Title: CAALFM_CR08480CA Small ribosomal subunit protein uS14, Candida albicans

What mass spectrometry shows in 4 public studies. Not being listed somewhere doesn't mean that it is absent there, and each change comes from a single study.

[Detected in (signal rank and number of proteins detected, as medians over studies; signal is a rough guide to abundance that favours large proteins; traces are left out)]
- cultured cells	#160 of 3600 (3 studies, 34 to 310)
- bone marrow-derived macrophages (Mus musculus with Candida albicans)	#700 of 9300 (1 study)

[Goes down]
- Candida albicans SC5314 cells | YNB-NAG vs YNB minimal medium | 1.6x (n=4)